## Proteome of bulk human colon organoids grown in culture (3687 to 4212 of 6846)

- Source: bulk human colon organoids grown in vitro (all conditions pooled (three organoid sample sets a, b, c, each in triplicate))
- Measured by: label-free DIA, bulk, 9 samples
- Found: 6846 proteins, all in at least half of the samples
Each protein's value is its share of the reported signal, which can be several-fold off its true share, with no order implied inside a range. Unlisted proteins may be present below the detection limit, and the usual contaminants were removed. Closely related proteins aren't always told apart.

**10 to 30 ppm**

| gene | protein name |
| --- | --- |
| AAAS | Aladin |
| AAGAB | Alpha- and gamma-adaptin-binding protein p34 |
| AAMP | Angio-associated migratory cell protein |
| ABCC1 | Multidrug resistance-associated protein 1 |
| ABCF2 | ATP-binding cassette sub-family F member 2 |
| ABHD12 | Lysophosphatidylserine lipase ABHD12 |
| ABI2 | Abl interactor 2 |
| ABRAXAS2 | BRISC complex subunit Abraxas 2 |
| ACOT8 | Acyl-coenzyme A thioesterase 8 |
| ACSL4 | Long-chain-fatty-acid--CoA ligase 4 |
| ACY3 | N-acyl-aromatic-L-amino acid amidohydrolase (carboxylate-forming) |
| ACYP2 | Acylphosphatase-2 |
| ADCK5 | Uncharacterized aarF domain-containing protein kinase 5 |
| ADSL | Adenylosuccinate lyase |
| AFAP1L2 | Actin filament-associated protein 1-like 2 |
| AFF4 | AF4/FMR2 family member 4 |
| AGK | Acylglycerol kinase, mitochondrial |
| AGO2 | Protein argonaute-2 |
| AGTPBP1 | Cytosolic carboxypeptidase 1 |
| AIFM2 | Ferroptosis suppressor protein 1 |
| ALDH3A2 | Aldehyde dehydrogenase family 3 member A2 |
| ALKBH5 | RNA demethylase ALKBH5 |
| ANKMY2 | Ankyrin repeat and MYND domain-containing protein 2 |
| ANKS1A | Ankyrin repeat and SAM domain-containing protein 1A |
| ANKS6 | Ankyrin repeat and SAM domain-containing protein 6 |
| AP1M1 | AP-1 complex subunit mu-1 |
| APCS | Serum amyloid P-component |
| ARHGAP35 | Rho GTPase-activating protein 35 |
| ARHGEF12 | Rho guanine nucleotide exchange factor 12 |
| ARIH1 | E3 ubiquitin-protein ligase ARIH1 |
| ARL2 | ADP-ribosylation factor-like protein 2 |
| ARL5B | ADP-ribosylation factor-like protein 5B |
| ARL6IP4 | ADP-ribosylation factor-like protein 6-interacting protein 4 |
| ARSA | Arylsulfatase A |
| ASAP2 | Arf-GAP with SH3 domain, ANK repeat and PH domain-containing protein 2 |
| ATAD3B | ATPase family AAA domain-containing protein 3B |
| ATF1 | Cyclic AMP-dependent transcription factor ATF-1 |
| ATG7 | Ubiquitin-like modifier-activating enzyme ATG7 |
| ATG9A | Autophagy-related protein 9A |
| ATP2A2 | Sarcoplasmic/endoplasmic reticulum calcium ATPase 2 |
| ATP6V1D | V-type proton ATPase subunit D |
| ATP6V1H | V-type proton ATPase subunit H |
| ATP8B1 | Phospholipid-transporting ATPase IC |
| ATXN10 | Ataxin-10 |
| ATXN7L3B | Ataxin-7-like protein 3B |
| AUTS2 | Autism susceptibility gene 2 protein |
| B3GNT3 | N-acetyllactosaminide beta-1,3-N-acetylglucosaminyltransferase 3 |
| B3GNT6 | Acetylgalactosaminyl-O-glycosyl-glycoprotein beta-1,3-N-acetylglucosaminyltransferase |
| BACH1 | Transcription regulator protein BACH1 |
| BDH1 | D-beta-hydroxybutyrate dehydrogenase, mitochondrial |
| BET1L | BET1-like protein |
| BIN3 | Bridging integrator 3 |
| BLOC1S4 | Biogenesis of lysosome-related organelles complex 1 subunit 4 |
| BMP2K | BMP-2-inducible protein kinase |
| BORCS8 | BLOC-1-related complex subunit 8 |
| BPHL | Serine hydrolase BPHL |
| C14orf119 | Uncharacterized protein C14orf119 |
| C1orf226 | Uncharacterized protein C1orf226 |
| C9orf152 | Uncharacterized protein C9orf152 |
| C9orf40 | Uncharacterized protein C9orf40 |
| CA8 | Carbonic anhydrase-related protein |
| CADPS | Calcium-dependent secretion activator 1 |
| CALCOCO1 | Calcium-binding and coiled-coil domain-containing protein 1 |
| CAMSAP3 | Calmodulin-regulated spectrin-associated protein 3 |
| CARMIL2 | Capping protein, Arp2/3 and myosin-I linker protein 2 |
| CASC3 | Protein CASC3 |
| CAVIN2 | Caveolae-associated protein 2 |
| CCDC134 | Coiled-coil domain-containing protein 134 |
| CCDC32 | Coiled-coil domain-containing protein 32 |
| CCDC90B | Coiled-coil domain-containing protein 90B, mitochondrial |
| CCDC91 | Coiled-coil domain-containing protein 91 |
| CD36 | Platelet glycoprotein 4 |
| CDC73 | Parafibromin |
| CDK12 | Cyclin-dependent kinase 12 |
| CDK9 | Cyclin-dependent kinase 9 |
| CENPV | Centromere protein V |
| CES3 | Carboxylesterase 3 |
| CFAP20 | Cilia- and flagella-associated protein 20 |
| CHCHD1 | Small ribosomal subunit protein mS37 |
| CHD4 | Chromodomain-helicase-DNA-binding protein 4 |
| CHGB | Secretogranin-1 |
| CHKA | Choline kinase alpha |
| CHRAC1 | Chromatin accessibility complex protein 1 |
| CKM | Creatine kinase M-type |
| CLCN2 | Chloride channel protein 2 |
| CLCN3 | H(+)/Cl(-) exchange transporter 3 |
| CLIC6 | Chloride intracellular channel protein 6 |
| CNOT9 | CCR4-NOT transcription complex subunit 9 |
| COG2 | Conserved oligomeric Golgi complex subunit 2 |
| COG4 | Conserved oligomeric Golgi complex subunit 4 |
| COG6 | Conserved oligomeric Golgi complex subunit 6 |
| COL14A1 | Collagen alpha-1(XIV) chain |
| COL5A3 | Collagen alpha-3(V) chain |
| COMMD1 | COMM domain-containing protein 1 |
| COMMD10 | COMM domain-containing protein 10 |
| COMMD2 | COMM domain-containing protein 2 |
| COPG2 | Coatomer subunit gamma-2 |
| COPS7B | COP9 signalosome complex subunit 7b |
| COX16 | Cytochrome c oxidase assembly protein COX16 homolog, mitochondrial |
| COX20 | Cytochrome c oxidase assembly protein COX20, mitochondrial |
| CPSF3 | Cleavage and polyadenylation specificity factor subunit 3 |
| CPSF7 | Cleavage and polyadenylation specificity factor subunit 7 |
| CRACR2A | EF-hand calcium-binding domain-containing protein 4B |
| CRACR2B | EF-hand calcium-binding domain-containing protein 4A |
| CRAT | Carnitine O-acetyltransferase |
| CREG1 | Protein CREG1 |
| CRELD1 | Protein disulfide isomerase CRELD1 |
| CRIP2 | Cysteine-rich protein 2 |
| CRNKL1 | Crooked neck-like protein 1 |
| CRTC1 | CREB-regulated transcription coactivator 1 |
| CRYBG3 | Very large A-kinase anchor protein |
| CSNK1G3 | Casein kinase I isoform gamma-3 |
| CTBP2 | C-terminal-binding protein 2 |
| CUL4A | Cullin-4A |
| CUSTOS | Protein CUSTOS |
| CYBRD1 | Plasma membrane ascorbate-dependent reductase CYBRD1 |
| DARS2 | Aspartate--tRNA ligase, mitochondrial |
| DCAF7 | DDB1- and CUL4-associated factor 7 |
| DDX18 | ATP-dependent RNA helicase DDX18 |
| DDX27 | Probable ATP-dependent RNA helicase DDX27 |
| DENND1A | DENN domain-containing protein 1A |
| DGAT1 | Diacylglycerol O-acyltransferase 1 |
| DHRS4 | Dehydrogenase/reductase SDR family member 4 |
| DHRS9 | Dehydrogenase/reductase SDR family member 9 |
| DIAPH2 | Protein diaphanous homolog 2 |
| DIP2B | Disco-interacting protein 2 homolog B |
| DIS3 | Exosome complex exonuclease RRP44 |
| DNAAF2 | Protein kintoun |
| DNAAF5 | Dynein axonemal assembly factor 5 |
| DNAJA4 | DnaJ homolog subfamily A member 4 |
| DNAJC13 | DnaJ homolog subfamily C member 13 |
| DNAJC21 | DnaJ homolog subfamily C member 21 |
| DNAJC5 | DnaJ homolog subfamily C member 5 |
| DPM1 | Dolichol-phosphate mannosyltransferase subunit 1 |
| DPP9 | Dipeptidyl peptidase 9 |
| DRG1 | Developmentally-regulated GTP-binding protein 1 |
| DVL2 | Segment polarity protein dishevelled homolog DVL-2 |
| DYSF | Dysferlin |
| EDC3 | Enhancer of mRNA-decapping protein 3 |
| EDEM3 | ER degradation-enhancing alpha-mannosidase-like protein 3 |
| EIF2AK2 | Interferon-induced, double-stranded RNA-activated protein kinase |
| EIF2B5 | Translation initiation factor eIF2B subunit epsilon |
| ELF1 | ETS-related transcription factor Elf-1 |
| EMC2 | ER membrane protein complex subunit 2 |
| EMG1 | Ribosomal RNA small subunit methyltransferase NEP1 |
| EPHB2 | Ephrin type-B receptor 2 |
| EPHX1 | Epoxide hydrolase 1 |
| ERF | ETS domain-containing transcription factor ERF |
| EVI5L | EVI5-like protein |
| EXOC2 | Exocyst complex component 2 |
| EXOC3 | Exocyst complex component 3 |
| EXOC7 | Exocyst complex component 7 |
| EXOSC4 | Exosome complex component RRP41 |
| FADS2 | Acyl-CoA 6-desaturase |
| FAM117B | Protein FAM117B |
| FAM20B | Glycosaminoglycan xylosylkinase |
| FAM3B | Protein FAM3B |
| FBLL1 | RNA 2'-O-methyltransferase FBLL1 |
| FER1L6 | Fer-1-like protein 6 |
| FLOT2 | Flotillin-2 |
| FLT4 | Vascular endothelial growth factor receptor 3 |
| FOXJ3 | Forkhead box protein J3 |
| FOXRED1 | FAD-dependent oxidoreductase domain-containing protein 1 |
| FRMD8 | FERM domain-containing protein 8 |
| FSAF1 | 40S small subunit processome assembly factor 1 |
| FUOM | Fucose mutarotase |
| GABPA | GA-binding protein alpha chain |
| GAL3ST2 | Galactose-3-O-sulfotransferase 2 |
| GAPVD1 | GTPase-activating protein and VPS9 domain-containing protein 1 |
| GATAD2A | Transcriptional repressor p66-alpha |
| GBF1 | Golgi-specific brefeldin A-resistance guanine nucleotide exchange factor 1 |
| GEMIN2 | Gem-associated protein 2 |
| GEMIN5 | Gem-associated protein 5 |
| GEMIN6 | Gem-associated protein 6 |
| GEMIN8 | Gem-associated protein 8 |
| GFER | FAD-linked sulfhydryl oxidase ALR |
| GGT6 | Glutathione hydrolase 6 |
| GHRL | Appetite-regulating hormone |
| GINS3 | DNA replication complex GINS protein PSF3 |
| GLA | Alpha-galactosidase A |
| GLYR1 | Cytokine-like nuclear factor N-PAC |
| GNL1 | Guanine nucleotide-binding protein-like 1 |
| GNL3 | Guanine nucleotide-binding protein-like 3 |
| GNPTG | N-acetylglucosamine-1-phosphotransferase subunit gamma |
| GOLGA7 | Golgin subfamily A member 7 |
| GORAB | RAB6-interacting golgin |
| GPR107 | Protein GPR107 |
| GTF2A1 | Transcription initiation factor IIA subunit 1 |
| GTF2I | General transcription factor II-I |
| GTPBP4 | GTP-binding protein 4 |
| GUCY2C | Guanylyl cyclase C |
| HDAC6 | Protein deacetylase HDAC6 |
| HECTD3 | E3 ubiquitin-protein ligase HECTD3 |
| HIF1AN | Hypoxia-inducible factor 1-alpha inhibitor |
| HIGD1A | HIG1 domain family member 1A, mitochondrial |
| HM13 | Signal peptide peptidase |
| HMGN4 | High mobility group nucleosome-binding domain-containing protein 4 |
| HNRNPLL | Heterogeneous nuclear ribonucleoprotein L-like |
| HSD17B11 | Estradiol 17-beta-dehydrogenase 11 |
| HSD17B12 | Very-long-chain 3-oxoacyl-CoA reductase |
| HSPA13 | Heat shock 70 kDa protein 13 |
| HSPBP1 | Hsp70-binding protein 1 |
| HYI | Putative hydroxypyruvate isomerase |
| ICA1 | Islet cell autoantigen 1 |
| ICOSLG | ICOS ligand |
| ID1 | DNA-binding protein inhibitor ID-1 |
| IFT27 | Intraflagellar transport protein 27 homolog |
| IGSF3 | Immunoglobulin superfamily member 3 |
| IGSF8 | Immunoglobulin superfamily member 8 |
| IHH | Indian hedgehog protein |
| ILK | Scaffold protein ILK |
| ING2 | Inhibitor of growth protein 2 |
| INPPL1 | Phosphatidylinositol 3,4,5-trisphosphate 5-phosphatase 2 |
| INTS6L | Integrator complex subunit 6-like |
| IRF3 | Interferon regulatory factor 3 |
| IRS1 | Insulin receptor substrate 1 |
| ITCH | E3 ubiquitin-protein ligase Itchy homolog |
| ITGB2 | Integrin beta-2 |
| ITPR3 | Inositol 1,4,5-trisphosphate-gated calcium channel ITPR3 |
| KAT8 | Histone acetyltransferase KAT8 |
| KBTBD11 | Kelch repeat and BTB domain-containing protein 11 |
| KCTD10 | BTB/POZ domain-containing adapter for CUL3-mediated RhoA degradation protein 3 |
| KDM1A | Lysine-specific histone demethylase 1A |
| KHNYN | Protein KHNYN |
| KIDINS220 | Kinase D-interacting substrate of 220 kDa |
| KIF2A | Kinesin-like protein KIF2A |
| KLK11 | Kallikrein-11 |
| KXD1 | KxDL motif-containing protein 1 |
| LAMA2 | Laminin subunit alpha-2 |
| LANCL2 | LanC-like protein 2 |
| LARP7 | La-related protein 7 |
| LCN15 | Lipocalin-15 |
| LDHD | Probable D-lactate dehydrogenase, mitochondrial |
| LFNG | Beta-1,3-N-acetylglucosaminyltransferase lunatic fringe |
| LGALS8 | Galectin-8 |
| LIN52 | Protein lin-52 homolog |
| LMF1 | Lipase maturation factor 1 |
| LNPEP | Leucyl-cystinyl aminopeptidase |
| LPCAT2 | Lysophosphatidylcholine acyltransferase 2 |
| LRATD2 | Protein LRATD2 |
| LRIF1 | Ligand-dependent nuclear receptor-interacting factor 1 |
| LRRC20 | Leucine-rich repeat-containing protein 20 |
| LRSAM1 | E3 ubiquitin-protein ligase LRSAM1 |
| MAGT1 | Dolichyl-diphosphooligosaccharide--protein glycosyltransferase subunit MAGT1 |
| MAIP1 | m-AAA protease-interacting protein 1, mitochondrial |
| MAP2K4 | Dual specificity mitogen-activated protein kinase kinase 4 |
| MAP7D1 | MAP7 domain-containing protein 1 |
| MAPKBP1 | Mitogen-activated protein kinase-binding protein 1 |
| MARVELD3 | MARVEL domain-containing protein 3 |
| MATN2 | Matrilin-2 |
| MB | Myoglobin |
| MBLAC1 | Metallo-beta-lactamase domain-containing protein 1 |
| ME2 | NAD-dependent malic enzyme, mitochondrial |
| MED22 | Mediator of RNA polymerase II transcription subunit 22 |
| MED24 | Mediator of RNA polymerase II transcription subunit 24 |
| MET | Hepatocyte growth factor receptor |
| METTL3 | N(6)-adenosine-methyltransferase catalytic subunit METTL3 |
| MFGE8 | Lactadherin |
| MGMT | Methylated-DNA--protein-cysteine methyltransferase |
| Mgu | Uroporphyrinogen-III synthase |
| MICAL1 | [F-actin]-monooxygenase MICAL1 |
| MICALL2 | MICAL-like protein 2 |
| MINDY1 | Ubiquitin carboxyl-terminal hydrolase MINDY-1 |
| MINPP1 | Multiple inositol polyphosphate phosphatase 1 |
| MME | Neprilysin |
| MOCS2 | Molybdopterin synthase catalytic subunit |
| MPC2 | Mitochondrial pyruvate carrier 2 |
| MPHOSPH8 | M-phase phosphoprotein 8 |
| MPP7 | MAGUK p55 subfamily member 7 |
| MRPL13 | Large ribosomal subunit protein uL13m |
| MRPL18 | Large ribosomal subunit protein uL18m |
| MRPL23 | Large ribosomal subunit protein uL23m |
| MRPL3 | Large ribosomal subunit protein uL3m |
| MRPL9 | Large ribosomal subunit protein bL9m |
| MRPS2 | Small ribosomal subunit protein uS2m |
| MRPS26 | Small ribosomal subunit protein mS26 |
| MRPS7 | Small ribosomal subunit protein uS7m |
| MRTO4 | mRNA turnover protein 4 homolog |
| MSH2 | DNA mismatch repair protein Msh2 |
| MST1R | Macrophage-stimulating protein receptor |
| MTARC2 | Mitochondrial amidoxime reducing component 2 |
| MTCH2 | Mitochondrial carrier homolog 2 |
| MTHFR | Methylenetetrahydrofolate reductase (NADPH) |
| MTHFS | 5-formyltetrahydrofolate cyclo-ligase |
| MTRES1 | Mitochondrial transcription rescue factor 1 |
| MTUS1 | Microtubule-associated tumor suppressor 1 |
| MTX2 | Metaxin-2 |
| MUC6 | Mucin-6 |
| MYBBP1A | Myb-binding protein 1A |
| NADSYN1 | Glutamine-dependent NAD(+) synthetase |
| NAGLU | Alpha-N-acetylglucosaminidase |
| NAT1 | Arylamine N-acetyltransferase 1 |
| NAT10 | RNA cytidine acetyltransferase |
| NDUFA3 | NADH dehydrogenase [ubiquinone] 1 alpha subcomplex subunit 3 |
| NDUFA6 | NADH dehydrogenase [ubiquinone] 1 alpha subcomplex subunit 6 |
| NDUFAF4 | NADH dehydrogenase [ubiquinone] 1 alpha subcomplex assembly factor 4 |
| NECTIN3 | Nectin-3 |
| NEDD9 | Enhancer of filamentation 1 |
| NEK9 | Serine/threonine-protein kinase Nek9 |
| NFIC | Nuclear factor 1 C-type |
| NFKB2 | Nuclear factor NF-kappa-B p100 subunit |
| NFKBIA | NF-kappa-B inhibitor alpha |
| NFKBIB | NF-kappa-B inhibitor beta |
| NIPSNAP3A | Protein NipSnap homolog 3A |
| NKRF | NF-kappa-B-repressing factor |
| NKTR | NK-tumor recognition protein |
| NOP14 | Nucleolar protein 14 |
| NOSTRIN | Nostrin |
| NPC1 | NPC intracellular cholesterol transporter 1 |
| NSMAF | Protein FAN |
| NTMT1 | N-terminal Xaa-Pro-Lys N-methyltransferase 1 |
| NUDT2 | Bis(5'-nucleosyl)-tetraphosphatase [asymmetrical] |
| NUP133 | Nuclear pore complex protein Nup133 |
| NUP155 | Nuclear pore complex protein Nup155 |
| NUP42 | Nucleoporin NUP42 |
| NUP85 | Nuclear pore complex protein Nup85 |
| NUTM2B/NUTM2D | NUT family member 2B |
| OGT | UDP-N-acetylglucosamine--peptide N-acetylglucosaminyltransferase 110 kDa subunit |
| ORC3 | Origin recognition complex subunit 3 |
| OXR1 | Oxidation resistance protein 1 |
| PABIR1 | PPP2R1A-PPP2R2A-interacting phosphatase regulator 1 |
| PABPC3 | Polyadenylate-binding protein 3 |
| PACSIN3 | Protein kinase C and casein kinase substrate in neurons protein 3 |
| PCF11 | Pre-mRNA cleavage complex 2 protein Pcf11 |
| PCMTD1 | Protein-L-isoaspartate O-methyltransferase domain-containing protein 1 |
| PCSK5 | Proprotein convertase subtilisin/kexin type 5 |
| PDE12 | 2',5'-phosphodiesterase 12 |
| PDK1 | [Pyruvate dehydrogenase (acetyl-transferring)] kinase isozyme 1, mitochondrial |
| PDLIM7 | PDZ and LIM domain protein 7 |
| PDS5A | Sister chromatid cohesion protein PDS5 homolog A |
| PER3 | Period circadian protein homolog 3 |
| PES1 | Pescadillo homolog |
| PEX1 | Peroxisomal ATPase PEX1 |
| PEX11B | Peroxisomal membrane protein 11B |
| PGGT1B | Geranylgeranyl transferase type-1 subunit beta |
| PHF23 | PHD finger protein 23 |
| PICK1 | PRKCA-binding protein |
| PLCD1 | 1-phosphatidylinositol 4,5-bisphosphate phosphodiesterase delta-1 |
| PLCD3 | 1-phosphatidylinositol 4,5-bisphosphate phosphodiesterase delta-3 |
| PLEKHA1 | Pleckstrin homology domain-containing family A member 1 |
| PLEKHG3 | Pleckstrin homology domain-containing family G member 3 |
| PLRG1 | Pleiotropic regulator 1 |
| PMF1 | Polyamine-modulated factor 1 |
| PMM1 | Phosphomannomutase 1 |
| POGLUT3 | Protein O-glucosyltransferase 3 |
| POLA1 | DNA polymerase alpha catalytic subunit |
| POLA2 | DNA polymerase alpha subunit B |
| POLD4 | DNA polymerase delta subunit 4 |
| POLDIP3 | Polymerase delta-interacting protein 3 |
| POLR2A | DNA-directed RNA polymerase II subunit RPB1 |
| POLR2B | DNA-directed RNA polymerase II subunit RPB2 |
| POLR2M | DNA-directed RNA polymerase II subunit GRINL1A |
| PPIP5K2 | Inositol hexakisphosphate and diphosphoinositol-pentakisphosphate kinase 2 |
| PPP2R5C | Serine/threonine-protein phosphatase 2A 56 kDa regulatory subunit gamma isoform |
| PPP4R1 | Serine/threonine-protein phosphatase 4 regulatory subunit 1 |
| PPP4R2 | Serine/threonine-protein phosphatase 4 regulatory subunit 2 |
| PREB | Guanine nucleotide-exchange factor SEC12 |
| PRKRA | Interferon-inducible double-stranded RNA-dependent protein kinase activator A |
| PRPF3 | U4/U6 small nuclear ribonucleoprotein Prp3 |
| PRPF31 | U4/U6 small nuclear ribonucleoprotein Prp31 |
| PRTFDC1 | Phosphoribosyltransferase domain-containing protein 1 |
| PSMG2 | Proteasome assembly chaperone 2 |
| PTBP3 | Polypyrimidine tract-binding protein 3 |
| PTK2B | Protein-tyrosine kinase 2-beta |
| PTK7 | Inactive tyrosine-protein kinase 7 |
| PTPN1 | Tyrosine-protein phosphatase non-receptor type 1 |
| PTPN12 | Tyrosine-protein phosphatase non-receptor type 12 |
| PUS7 | Pseudouridylate synthase 7 homolog |
| PYCR1 | Pyrroline-5-carboxylate reductase 1, mitochondrial |
| QKI | KH domain-containing RNA-binding protein QKI |
| RAB3GAP1 | Rab3 GTPase-activating protein catalytic subunit |
| RAB4B | Ras-related protein Rab-4B |
| RAB5A | Ras-related protein Rab-5A |
| RABGAP1 | Rab GTPase-activating protein 1 |
| RABL3 | Rab-like protein 3 |
| RANGRF | Ran guanine nucleotide release factor |
| RAP1GAP | Rap1 GTPase-activating protein 1 |
| RAPH1 | Ras-associated and pleckstrin homology domains-containing protein 1 |
| RBFOX2 | RNA binding protein fox-1 homolog 2 |
| RBM15 | RNA-binding protein 15 |
| RBM5 | RNA-binding protein 5 |
| RDH14 | Retinol dehydrogenase 14 |
| RECQL | ATP-dependent DNA helicase Q1 |
| RFK | Riboflavin kinase |
| RFX1 | MHC class II regulatory factor RFX1 |
| RGS10 | Regulator of G-protein signaling 10 |
| RIC8A | Chaperone Ric-8A |
| RILP | Rab-interacting lysosomal protein |
| RMND5A | E3 ubiquitin-protein transferase RMND5A |
| RPAIN | RPA-interacting protein |
| RPL37A | Large ribosomal subunit protein eL43 |
| RPP40 | Ribonuclease P protein subunit p40 |
| RPRD2 | Regulation of nuclear pre-mRNA domain-containing protein 2 |
| RRAGC | Ras-related GTP-binding protein C |
| RRP1 | Ribosomal RNA processing protein 1 homolog A |
| RRP1B | Ribosomal RNA processing protein 1 homolog B |
| RRP9 | U3 small nucleolar RNA-interacting protein 2 |
| SAMHD1 | Deoxynucleoside triphosphate triphosphohydrolase SAMHD1 |
| SCAF1 | Splicing factor, arginine/serine-rich 19 |
| SCAMP2 | Secretory carrier-associated membrane protein 2 |
| SCAP | Sterol regulatory element-binding protein cleavage-activating protein |
| SCFD1 | Sec1 family domain-containing protein 1 |
| SCGN | Secretagogin |
| SCO2 | Protein SCO2 homolog, mitochondrial |
| SEC11A | Signal peptidase complex catalytic subunit SEC11A |
| SEC24B | Protein transport protein Sec24B |
| SEC61G | Protein transport protein Sec61 subunit gamma |
| SELENOO | Protein adenylyltransferase SelO, mitochondrial |
| SEPSECS | O-phosphoseryl-tRNA(Sec) selenium transferase |
| SEPTIN10 | Septin-10 |
| SH3PXD2B | SH3 and PX domain-containing protein 2B |
| SH3YL1 | SH3 domain-containing YSC84-like protein 1 |
| SHARPIN | Sharpin |
| SIPA1L3 | Signal-induced proliferation-associated 1-like protein 3 |
| SKIC3 | Superkiller complex protein 3 |
| SLC16A1 | Monocarboxylate transporter 1 |
| SLC17A5 | Sialin |
| SLC7A6OS | Probable RNA polymerase II nuclear localization protein SLC7A6OS |
| SMARCC1 | SWI/SNF complex subunit SMARCC1 |
| SMC2 | Structural maintenance of chromosomes protein 2 |
| SMCHD1 | Structural maintenance of chromosomes flexible hinge domain-containing protein 1 |
| SMG1 | Serine/threonine-protein kinase SMG1 |
| SNF8 | Vacuolar-sorting protein SNF8 |
| SNTB1 | Beta-1-syntrophin |
| SNX33 | Sorting nexin-33 |
| SNX4 | Sorting nexin-4 |
| SORBS2 | Sorbin and SH3 domain-containing protein 2 |
| SOS1 | Son of sevenless homolog 1 |
| SPECC1L | Cytospin-A |
| SPINK1 | Serine protease inhibitor Kazal-type 1 |
| SPTLC1 | Serine palmitoyltransferase 1 |
| SPTY2D1 | Protein SPT2 homolog |
| SRA1 | Steroid receptor RNA activator 1 |
| SRPK2 | SRSF protein kinase 2 |
| ST6GALNAC6 | Alpha-N-acetylgalactosaminide alpha-2,6-sialyltransferase 6 |
| STAT3 | Signal transducer and activator of transcription 3 |
| STK10 | Serine/threonine-protein kinase 10 |
| STK25 | Serine/threonine-protein kinase 25 |
| STK38 | Serine/threonine-protein kinase 38 |
| STRBP | Spermatid perinuclear RNA-binding protein |
| STT3B | Dolichyl-diphosphooligosaccharide--protein glycosyltransferase subunit STT3B |
| STX8 | Syntaxin-8 |
| STXBP5 | Syntaxin-binding protein 5 |
| SUPT6H | Transcription elongation factor SPT6 |
| SYNJ2 | Synaptojanin-2 |
| TAB2 | TGF-beta-activated kinase 1 and MAP3K7-binding protein 2 |
| TACO1 | Translational activator of cytochrome c oxidase 1 |
| TAPBPL | Tapasin-related protein |
| TARBP2 | RISC-loading complex subunit TARBP2 |
| TBC1D10A | TBC1 domain family member 10A |
| TBC1D17 | TBC1 domain family member 17 |
| TBC1D2B | TBC1 domain family member 2B |
| TBC1D5 | TBC1 domain family member 5 |
| TBCE | Tubulin-specific chaperone E |
| TBCK | TBC domain-containing protein kinase-like protein |
| TBRG4 | FAST kinase domain-containing protein 4 |
| TEF | Thyrotroph embryonic factor |
| TEP1 | Telomerase protein component 1 |
| TFIP11 | Tuftelin-interacting protein 11 |
| TGFB1 | Transforming growth factor beta-1 proprotein |
| THOC7 | THO complex subunit 7 |
| TIMM50 | Mitochondrial import inner membrane translocase subunit TIM50 |
| TLE1 | Transducin-like enhancer protein 1 |
| TMBIM1 | Protein lifeguard 3 |
| TMCO1 | Calcium load-activated calcium channel |
| TMEM126A | Transmembrane protein 126A |
| TMEM131 | Transmembrane protein 131 |
| TMEM87A | Transmembrane protein 87A |
| TMPRSS4 | Transmembrane protease serine 4 |
| TMX3 | Protein disulfide-isomerase TMX3 |
| TNIK | TRAF2 and NCK-interacting protein kinase |
| TNS3 | Tensin-3 |
| TOR1B | Torsin-1B |
| TPCN1 | Two pore channel protein 1 |
| TRABD | TraB domain-containing protein |
| TRADD | Tumor necrosis factor receptor type 1-associated DEATH domain protein |
| TRAK1 | Trafficking kinesin-binding protein 1 |
| TRANK1 | TPR and ankyrin repeat-containing protein 1 |
| TRAPPC1 | Trafficking protein particle complex subunit 1 |
| TRAPPC6B | Trafficking protein particle complex subunit 6B |
| TRAPPC8 | Trafficking protein particle complex subunit 8 |
| TRIM3 | Tripartite motif-containing protein 3 |
| TRIP12 | E3 ubiquitin-protein ligase TRIP12 |
| TUBGCP2 | Gamma-tubulin complex component 2 |
| UBASH3B | Ubiquitin-associated and SH3 domain-containing protein B |
| UBE2Z | Ubiquitin-conjugating enzyme E2 Z |
| UBIAD1 | UbiA prenyltransferase domain-containing protein 1 |
| UBR3 | E3 ubiquitin-protein ligase UBR3 |
| UBXN6 | UBX domain-containing protein 6 |
| UGT1A10 | UDP-glucuronosyltransferase 1A10 |
| UIMC1 | BRCA1-A complex subunit RAP80 |
| UNC119B | Protein unc-119 homolog B |
| URGCP | Up-regulator of cell proliferation |
| USF2 | Upstream stimulatory factor 2 |
| USP39 | Ubiquitin carboxyl-terminal hydrolase 39 |
| VCAN | Versican core protein |
| VPS11 | Vacuolar protein sorting-associated protein 11 homolog |
| VPS13C | Intermembrane lipid transfer protein VPS13C |
| VPS18 | Vacuolar protein sorting-associated protein 18 homolog |
| VPS35L | VPS35 endosomal protein-sorting factor-like |
| VPS72 | Vacuolar protein sorting-associated protein 72 homolog |
| VRK1 | Serine/threonine-protein kinase VRK1 |
| WAC | WW domain-containing adapter protein with coiled-coil |
| WAPL | Wings apart-like protein homolog |
| WASHC2C | WASH complex subunit 2C |
| WDR26 | WD repeat-containing protein 26 |
| WDR45B | WD repeat domain phosphoinositide-interacting protein 3 |
| WDR48 | WD repeat-containing protein 48 |
| WDR75 | WD repeat-containing protein 75 |
| WFS1 | Wolframin |
| WRNIP1 | ATPase WRNIP1 |
| WTAP | Pre-mRNA-splicing regulator WTAP |
| XPC | DNA repair protein complementing XP-C cells |
| XPOT | Exportin-T |
| XRCC4 | DNA repair protein XRCC4 |
| YES1 | Tyrosine-protein kinase Yes |
| YIPF4 | Protein YIPF4 |
| YTHDC1 | YTH domain-containing protein 1 |
| ZDHHC20 | Palmitoyltransferase ZDHHC20 |
| ZDHHC5 | Palmitoyltransferase ZDHHC5 |
| ZFAND1 | AN1-type zinc finger protein 1 |
| ZFPL1 | Zinc finger protein-like 1 |
| ZGPAT | Zinc finger CCCH-type with G patch domain-containing protein |
| ZNF524 | Zinc finger protein 524 |
| ZNF593 | Zinc finger protein 593 |
| ZW10 | Centromere/kinetochore protein zw10 homolog |